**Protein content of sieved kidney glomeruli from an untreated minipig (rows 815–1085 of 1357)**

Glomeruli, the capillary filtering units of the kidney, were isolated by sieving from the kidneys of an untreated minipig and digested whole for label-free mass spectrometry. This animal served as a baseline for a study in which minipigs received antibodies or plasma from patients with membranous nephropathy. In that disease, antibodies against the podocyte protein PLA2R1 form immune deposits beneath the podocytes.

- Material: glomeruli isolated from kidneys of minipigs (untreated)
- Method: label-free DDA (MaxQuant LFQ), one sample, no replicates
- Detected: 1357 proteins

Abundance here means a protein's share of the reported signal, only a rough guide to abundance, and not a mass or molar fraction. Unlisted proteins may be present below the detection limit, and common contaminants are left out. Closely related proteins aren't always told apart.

| rank | gene name | description | share (%) |
| --- | --- | --- | --- |
| 815 | ANXA1 | Annexin A1 | 0.015 |
| 816 | CD151 | Tetraspanin | 0.015 |
| 817 | BCL2L13 | BCL2 like 13 | 0.015 |
| 818 | VIL1 | Villin-1 | 0.015 |
| 819 | PRDX4 | Peroxiredoxin-4 | 0.015 |
| 820 | TMEM43 | Transmembrane protein 43 | 0.015 |
| 821 | GLS | Glutaminase | 0.015 |
| 822 | CORO1C | Coronin | 0.015 |
| 823 | FYN | Tyrosine-protein kinase Fyn | 0.015 |
| 824 | ALCAM | Activated leukocyte cell adhesion molecule | 0.015 |
| 825 | SDC4 | Syndecan-4 | 0.015 |
| 826 | PGAM1 | Phosphoglycerate mutase | 0.015 |
| 827 | PALM3 | Paralemmin 3 | 0.015 |
| 828 | SF3B6 | Splicing factor 3B subunit 6 | 0.015 |
| 829 | SCARB2 | Scavenger receptor class B member 2 | 0.015 |
| 830 | PCCB | Propionyl-CoA carboxylase beta chain, mitochondrial | 0.015 |
| 831 | DYNC1I2 | Dynein cytoplasmic 1 intermediate chain 2 | 0.015 |
| 832 | EEF2 | Eukaryotic translation elongation factor 2 | 0.015 |
| 833 | CORO1B | Coronin | 0.014 |
| 834 | COMT | Catechol O-methyltransferase | 0.014 |
| 835 | ATP6V1B1 | Vacuolar proton pump subunit B | 0.014 |
| 836 | STOML2 | Stomatin like 2 | 0.014 |
| 837 | PDGFRB | Platelet-derived growth factor receptor beta | 0.014 |
| 838 | PPP1CB | Serine/threonine-protein phosphatase PP1-beta catalytic subunit | 0.014 |
| 839 | DHRS1 | Dehydrogenase/reductase 1 | 0.014 |
| 840 | RHOB | RHOB | 0.014 |
| 841 | TGFB1I1 | Transforming growth factor beta-1-induced transcript 1 protein | 0.014 |
| 842 | ANP32A | Acidic leucine-rich nuclear phosphoprotein 32 family member A | 0.014 |
| 843 | MGST1 | Microsomal glutathione S-transferase 1 | 0.014 |
| 844 | OAS2 | 2-5 oligoadenylate synthase | 0.014 |
| 845 | GPI | Glucose-6-phosphate isomerase | 0.014 |
| 846 | GSTZ1 | Maleylacetoacetate isomerase | 0.014 |
| 847 | MCCC2 | Methylcrotonoyl-CoA carboxylase 2 | 0.014 |
| 848 | SF3A3 | Splicing factor 3a subunit 3 | 0.014 |
| 849 | PSMA5 | Proteasome subunit alpha type-5 | 0.014 |
| 850 | SLC22A1 | Solute carrier family 22 member 1 | 0.014 |
| 851 | RBM8A | RNA-binding protein 8A | 0.014 |
| 852 | F3 | Coagulation factor III | 0.014 |
| 853 | UGT1A6 | UDPGT domain-containing protein | 0.014 |
| 854 | SCPEP1 | Carboxypeptidase | 0.014 |
| 855 | SORBS1 | Sorbin and SH3 domain containing 1 | 0.014 |
| 856 | ALDH7A1 | Aldehyde dehydrogenase 7 family member A1 | 0.014 |
| 857 | MDH1 | Malate dehydrogenase, cytoplasmic | 0.014 |
| 858 | CDK2 | Protein kinase domain-containing protein | 0.014 |
| 859 | WDR1 | WD repeat domain 1 | 0.014 |
| 860 | SEPTIN10 | Septin | 0.014 |
| 861 | PPP1R12A | Protein phosphatase 1 regulatory subunit | 0.014 |
| 862 | VPS29 | Vacuolar protein sorting-associated protein 29 | 0.014 |
| 863 | HNRNPUL1 | Heterogeneous nuclear ribonucleoprotein U like 1 | 0.014 |
| 864 | FAM234A | Family with sequence similarity 234 member A | 0.014 |
| 865 | TES | Testin | 0.014 |
| 866 | SLC25A13 | Solute carrier family 25 member 13 | 0.014 |
| 867 | TARDBP | TAR DNA-binding protein 43 | 0.014 |
| 868 | LASP1 | LIM and SH3 domain protein 1 | 0.014 |
| 869 | GPD1L | Glycerol-3-phosphate dehydrogenase | 0.014 |
| 870 | MYO6 | Unconventional myosin-VI | 0.013 |
| 871 | NUMB | Protein numb homolog | 0.013 |
| 872 | CLINT1 | Clathrin interactor 1 | 0.013 |
| 873 | EIF5A | Eukaryotic translation initiation factor 5A | 0.013 |
| 874 | FKBP2 | Peptidylprolyl isomerase | 0.013 |
| 875 | CAVIN3 | Caveolae associated protein 3 | 0.013 |
| 876 | FBP1 | Fructose-1,6-bisphosphatase 1 | 0.013 |
| 877 | NOS1AP | PID domain-containing protein | 0.013 |
| 878 | CCN2 | CCN family member 2 | 0.013 |
| 879 | PSMA1 | Proteasome subunit alpha type | 0.013 |
| 880 | EIF2S3 | Protein-synthesizing GTPase | 0.013 |
| 881 | ENTPD1 | Ectonucleoside triphosphate diphosphohydrolase 1 | 0.013 |
| 882 | SF3B1 | Splicing factor 3B subunit 1 isoform 1 | 0.013 |
| 883 | MYO5B | Uncharacterized protein | 0.013 |
| 884 | KRAS | GTPase KRas isoform X2 | 0.013 |
| 885 | NUDT21 | Cleavage and polyadenylation specificity factor subunit 5 | 0.013 |
| 886 | GUSB | Beta-glucuronidase | 0.013 |
| 887 | FSCN1 | Fascin | 0.013 |
| 888 | PRORP | Proteasome subunit alpha type | 0.013 |
| 889 | RPL30 | 60S ribosomal protein L30 | 0.013 |
| 890 | CHCHD2 | Coiled-coil-helix-coiled-coil-helix domain-containing protein 2 | 0.013 |
| 891 | SF3B2 | Splicing factor 3B subunit 2 | 0.013 |
| 892 | CKAP4 | Cytoskeleton associated protein 4 | 0.013 |
| 893 | DAB2 | DAB adaptor protein 2 | 0.013 |
| 894 | TGFBI | Transforming growth factor-beta-induced protein ig-h3 | 0.013 |
| 895 | ISOC2 | Isochorismatase domain containing 2 | 0.013 |
| 896 | LNPEP | Leucyl and cystinyl aminopeptidase | 0.013 |
| 897 | GNA11 | Guanine nucleotide-binding protein subunit alpha-11 | 0.013 |
| 898 | MPC2 | Mitochondrial pyruvate carrier | 0.013 |
| 899 | STRA6 | Receptor for retinol uptake STRA6 | 0.013 |
| 900 | LPP | Uncharacterized protein | 0.013 |
| 901 | CACNA2D1 | Calcium voltage-gated channel auxiliary subunit alpha2delta 1 | 0.013 |
| 902 | DYNLRB1 | Dynein light chain roadblock | 0.013 |
| 903 | PSMB4 | Proteasome subunit beta type-4 | 0.013 |
| 904 | ATP6V1E1 | Uncharacterized protein | 0.013 |
| 905 | CYFIP2 | Cytoplasmic FMR1-interacting protein | 0.012 |
| 906 | SMARCC2 | SWI/SNF related, matrix associated, actin dependent regulator of chromatin subfamily c member 2 | 0.012 |
| 907 | FGB | Fibrinogen beta chain | 0.012 |
| 908 | ACTL6A | Actin like 6A | 0.012 |
| 909 | COL12A1 | Collagen type XII alpha 1 chain | 0.012 |
| 910 | DBT | Dihydrolipoamide acetyltransferase component of pyruvate dehydrogenase complex | 0.012 |
| 911 | EEF1G | Elongation factor 1-gamma | 0.012 |
| 912 | ETHE1 | ETHE1 persulfide dioxygenase | 0.012 |
| 913 | NTN4 | Netrin 4 | 0.012 |
| 914 | ATL3 | Atlastin GTPase 3 | 0.012 |
| 915 | PNN | Pinin | 0.012 |
| 916 | SSR4 | Signal sequence receptor subunit delta | 0.012 |
| 917 | NOSTRIN | Nitric oxide synthase trafficking | 0.012 |
| 918 | TMEM19 | Ras-related protein Rab-21 | 0.012 |
| 919 | MAN2B1 | Alpha-mannosidase | 0.012 |
| 920 | RPL13 | 60S ribosomal protein L13 | 0.012 |
| 921 | SMC3 | Structural maintenance of chromosomes protein | 0.012 |
| 922 | SPOCK2 | Uncharacterized protein | 0.012 |
| 923 | ARPC5L | Actin-related protein 2/3 complex subunit 5 | 0.012 |
| 924 | SYNGR2 | Synaptogyrin | 0.012 |
| 925 | CSNK2B | Casein kinase II subunit beta | 0.012 |
| 926 | DAAM2 | Dishevelled associated activator of morphogenesis 2 | 0.012 |
| 927 | ATP6V0D1 | V-type proton ATPase subunit | 0.012 |
| 928 | PRDX5 | Peroxiredoxin-5 | 0.012 |
| 929 | A0A286ZN89 | PDZ domain-containing protein | 0.012 |
| 930 | NDUFS5 | Complex I-15 kDa | 0.012 |
| 931 | C4BPA | Uncharacterized protein | 0.012 |
| 932 | AASS | Lysine ketoglutarate reductase | 0.012 |
| 933 | AUH | AU RNA binding methylglutaconyl-CoA hydratase | 0.012 |
| 934 | LOC100624891 | UDPGT domain-containing protein | 0.012 |
| 935 | ACAD10 | Acyl-CoA dehydrogenase family member 10 | 0.012 |
| 936 | PSME1 | Proteasome activator complex subunit 1 | 0.012 |
| 937 | LGALS3 | Galectin | 0.012 |
| 938 | AMBP | Protein AMBP | 0.012 |
| 939 | STXBP3 | Uncharacterized protein | 0.012 |
| 940 | NDUFV2 | NADH dehydrogenase [ubiquinone] flavoprotein 2, mitochondrial | 0.012 |
| 941 | RALY | RALY heterogeneous nuclear ribonucleoprotein | 0.012 |
| 942 | TIMM8A | Mitochondrial import inner membrane translocase subunit | 0.012 |
| 943 | VWA1 | von Willebrand factor A domain containing 1 | 0.012 |
| 944 | DNAJC5 | J domain-containing protein | 0.012 |
| 945 | HTRA1 | Uncharacterized protein | 0.012 |
| 946 | DKC1 | Dyskerin pseudouridine synthase 1 | 0.012 |
| 947 | EXOC3L2 | Exocyst complex component 3 like 2 | 0.012 |
| 948 | RPS16 | Small ribosomal subunit protein uS9 | 0.011 |
| 949 | VASP | Vasodilator stimulated phosphoprotein | 0.011 |
| 950 | STT3A | Dolichyl-diphosphooligosaccharide--protein glycotransferase | 0.011 |
| 951 | NSF | Vesicle-fusing ATPase | 0.011 |
| 952 | NDUFB9 | Complex I-B22 | 0.011 |
| 953 | SCAMP3 | Secretory carrier-associated membrane protein | 0.011 |
| 954 | SLC25A22 | Mitochondrial glutamate carrier 1 isoform X1 | 0.011 |
| 955 | RPS18 | Small ribosomal subunit protein uS13 | 0.011 |
| 956 | DCTN1 | Dynactin subunit 1 | 0.011 |
| 957 | DARS1 | Aspartate--tRNA ligase, cytoplasmic | 0.011 |
| 958 | LETM1 | Leucine zipper-EF-hand-containing transmembrane protein 1 | 0.011 |
| 959 | RAB8A | RAB8A, member RAS oncogene family | 0.011 |
| 960 | NDUFB4 | Complex I-B15 | 0.011 |
| 961 | NOP58 | NOP58 ribonucleoprotein | 0.011 |
| 962 | TPR | Nucleoprotein TPR | 0.011 |
| 963 | LAMA4 | Uncharacterized protein | 0.011 |
| 964 | DMTN | Dematin actin binding protein | 0.011 |
| 965 | PABPC1 | Polyadenylate-binding protein | 0.011 |
| 966 | CTSA | Carboxypeptidase | 0.011 |
| 967 | TIMM9 | zf-Tim10_DDP domain-containing protein | 0.011 |
| 968 | RNASET2 | Ribonuclease T2 | 0.011 |
| 969 | ACSL1 | Acyl-CoA synthetase long chain family member 1 | 0.011 |
| 970 | SNRNP200 | Protogenin isoform X1 | 0.011 |
| 971 | PHF5A | PHD finger protein 5A | 0.011 |
| 972 | HIBADH | 3-hydroxyisobutyrate dehydrogenase, mitochondrial | 0.011 |
| 973 | F1SD73 | Complex I-MNLL | 0.011 |
| 974 | LOC110259328 | Docosahexaenoic acid omega-hydroxylase CYP4F3-like | 0.011 |
| 975 | RPL15 | Large ribosomal subunit protein eL15 | 0.011 |
| 976 | ARL6IP5 | PRA1 family protein 3 | 0.011 |
| 977 | GNAI1 | G protein subunit alpha i1 | 0.011 |
| 978 | RPS5 | 40S ribosomal protein S5 | 0.011 |
| 979 | PYROXD2 | Pyridine nucleotide-disulphide oxidoreductase domain 2 | 0.011 |
| 980 | DDAH1 | Dimethylargininase | 0.011 |
| 981 | CGNL1 | Cingulin like 1 | 0.011 |
| 982 | VPS35 | Vacuolar protein sorting-associated protein 35 | 0.011 |
| 983 | MYO1E | Myosin IE | 0.011 |
| 984 | CCAR2 | Cell cycle and apoptosis regulator 2 | 0.011 |
| 985 | IDH1 | Isocitrate dehydrogenase | 0.011 |
| 986 | PTPRD | Protein-tyrosine-phosphatase | 0.011 |
| 987 | EIF4A2 | RNA helicase | 0.011 |
| 988 | SLC4A1 | Anion exchange protein | 0.011 |
| 989 | TIMM44 | Translocase of inner mitochondrial membrane 44 | 0.011 |
| 990 | FAHD1 | Fumarylacetoacetate hydrolase domain containing 1 | 0.011 |
| 991 | FECH | Ferrochelatase | 0.011 |
| 992 | PLAT | Tissue-type plasminogen activator | 0.011 |
| 993 | ERP29 | Endoplasmic reticulum resident protein 29 | 0.011 |
| 994 | RALA | Small monomeric GTPase | 0.011 |
| 995 | CNPY2 | Saposin B-type domain-containing protein | 0.01 |
| 996 | CLTRN | Collectrin | 0.01 |
| 997 | RAB18 | Ras-related protein Rab-18 | 0.01 |
| 998 | RPL28 | 60S ribosomal protein L28 | 0.01 |
| 999 | DDB1 | DNA damage-binding protein 1 | 0.01 |
| 1000 | THBS1 | Thrombospondin 1 | 0.01 |
| 1001 | DCTN2 | Dynactin subunit 2 | 0.01 |
| 1002 | ACOX1 | Acyl-coenzyme A oxidase | 0.01 |
| 1003 | SSB | Lupus La protein | 0.01 |
| 1004 | ANXA6 | Annexin | 0.01 |
| 1005 | PAWR | Pro-apoptotic WT1 regulator | 0.01 |
| 1006 | IgG1a | gamma 1a chain constant region | 0.01 |
| 1007 | SMC1A | Structural maintenance of chromosomes protein | 0.01 |
| 1008 | MTX2 | Metaxin-2 | 0.01 |
| 1009 | RTCB | RNA-splicing ligase RtcB homolog | 0.01 |
| 1010 | TMLHE | Epsilon-trimethyllysine 2-oxoglutarate dioxygenase | 0.01 |
| 1011 | OXSM | 3-oxoacyl-[acyl-carrier-protein] synthase, mitochondrial | 0.01 |
| 1012 | RASIP1 | Ras interacting protein 1 | 0.0099 |
| 1013 | MYEF2 | Myelin expression factor 2 | 0.0099 |
| 1014 | ATP11C | Phospholipid-transporting ATPase | 0.0099 |
| 1015 | ATP6V0A1 | V-type proton ATPase subunit a | 0.0099 |
| 1016 | IDH3G | Isocitrate dehydrogenase | 0.0099 |
| 1017 | CD200 | CD200 molecule | 0.0099 |
| 1018 | CADM1 | Cell adhesion molecule 1 | 0.0099 |
| 1019 | GC | Gc-globulin | 0.0098 |
| 1020 | DDX1 | ATP-dependent RNA helicase DDX1 | 0.0098 |
| 1021 | RUVBL2 | RuvB-like helicase | 0.0098 |
| 1022 | TPD52 | Tumor protein D52 | 0.0098 |
| 1023 | NDUFS8 | Complex I-23kD | 0.0097 |
| 1024 | CSNK2A1 | Casein kinase II subunit alpha isoform X1 | 0.0097 |
| 1025 | ANGPTL8 | Angiopoietin like 8 | 0.0097 |
| 1026 | PCMT1 | Protein-L-isoaspartate(D-aspartate) O-methyltransferase | 0.0097 |
| 1027 | SEPTIN9 | Septin 9 | 0.0097 |
| 1028 | GPX1 | Glutathione peroxidase 1 | 0.0096 |
| 1029 | PDLIM1 | PDZ and LIM domain 1 | 0.0096 |
| 1030 | PSPC1 | Paraspeckle component 1 | 0.0096 |
| 1031 | MANF | Mesencephalic astrocyte derived neurotrophic factor | 0.0096 |
| 1032 | SUN1 | Sad1 and UNC84 domain containing 1 | 0.0096 |
| 1033 | LOC110259265 | Uncharacterized protein | 0.0095 |
| 1034 | PRKAR1A | cAMP-dependent protein kinase type I-alpha regulatory subunit | 0.0095 |
| 1035 | EPHX2 | Bifunctional epoxide hydrolase 2 | 0.0095 |
| 1036 | A0A287AW71 | 60S ribosomal protein L9 | 0.0094 |
| 1037 | ARHGEF12 | Rho guanine nucleotide exchange factor 12 | 0.0094 |
| 1038 | PKP4 | Plakophilin 4 | 0.0094 |
| 1039 | MYBBP1A | MYB binding protein 1a | 0.0094 |
| 1040 | NHP2 | Ribonucloprotein | 0.0093 |
| 1041 | PHYH | Phytanoyl-CoA 2-hydroxylase | 0.0093 |
| 1042 | IGF2R | Insulin like growth factor 2 receptor | 0.0093 |
| 1043 | PPP1R9B | Protein phosphatase 1 regulatory subunit 9B | 0.0093 |
| 1044 | SGCE | Epsilon-sarcoglycan | 0.0093 |
| 1045 | SLC25A20 | Mitochondrial carnitine/acylcarnitine carrier protein | 0.0093 |
| 1046 | UBA1 | Ubiquitin-activating enzyme E1 | 0.0093 |
| 1047 | RUVBL1 | RuvB-like helicase | 0.0093 |
| 1048 | GLB1 | Beta-galactosidase | 0.0092 |
| 1049 | EGFR | Receptor protein-tyrosine kinase | 0.0092 |
| 1050 | CNP | 2,3-cyclic-nucleotide 3-phosphodiesterase | 0.0092 |
| 1051 | PURB | Purine rich element binding protein B | 0.0091 |
| 1052 | BPHL | Biphenyl hydrolase like | 0.0091 |
| 1053 | PUF60 | 60 kDa poly(U)-binding-splicing factor | 0.0091 |
| 1054 | RRBP1 | Ribosome binding protein 1 | 0.0089 |
| 1055 | IARS2 | Isoleucyl-tRNA synthetase | 0.0089 |
| 1056 | PCBP2 | Uncharacterized protein | 0.0089 |
| 1057 | CYP2C42 | Cytochrome P450 2C42 | 0.0089 |
| 1058 | PSMA7 | Proteasome subunit alpha type | 0.0089 |
| 1059 | ABLIM1 | Actin binding LIM protein 1 | 0.0088 |
| 1060 | KCTD12 | Potassium channel tetramerization domain containing 12 | 0.0088 |
| 1061 | TYRO3 | Receptor protein-tyrosine kinase | 0.0088 |
| 1062 | RPL23A | Ribosomal protein L23a | 0.0088 |
| 1063 | ATP6V1H | V-type proton ATPase subunit H | 0.0088 |
| 1064 | CBR4 | Carbonyl reductase 4 | 0.0088 |
| 1065 | SLC26A1 | Sulfate anion transporter 1 | 0.0087 |
| 1066 | RPL3 | 60S ribosomal protein L3 | 0.0087 |
| 1067 | TMX4 | Thioredoxin related transmembrane protein 4 | 0.0086 |
| 1068 | GGH | Folate gamma-glutamyl hydrolase | 0.0086 |
| 1069 | RPS2 | 40S ribosomal protein S2 | 0.0086 |
| 1070 | PRPF8 | Pre-mRNA processing factor 8 | 0.0086 |
| 1071 | CNTN1 | Contactin 1 | 0.0085 |
| 1072 | HIP1R | Huntingtin interacting protein 1 related | 0.0085 |
| 1073 | DDX5 | DEAD box protein 5 | 0.0085 |
| 1074 | BDH1 | 3-hydroxybutyrate dehydrogenase 1 | 0.0085 |
| 1075 | SYNE3 | Spectrin repeat containing nuclear envelope family member 3 | 0.0084 |
| 1076 | A0A287B262 | HMA domain-containing protein | 0.0084 |
| 1077 | ME2 | Malic enzyme | 0.0084 |
| 1078 | SCFD1 | Sec1 family domain containing 1 | 0.0083 |
| 1079 | RPS19 | Small ribosomal subunit protein eS19 | 0.0083 |
| 1080 | TTR | Transthyretin | 0.0082 |
| 1081 | ACIN1 | Apoptotic chromatin condensation inducer 1 | 0.0082 |
| 1082 | CNN3 | Calponin | 0.0082 |
| 1083 | PDCD6IP | BRO1 domain-containing protein | 0.0082 |
| 1084 | PM20D1 | M20_dimer domain-containing protein | 0.0081 |
| 1085 | SRPRB | Signal recognition particle receptor subunit beta | 0.0081 |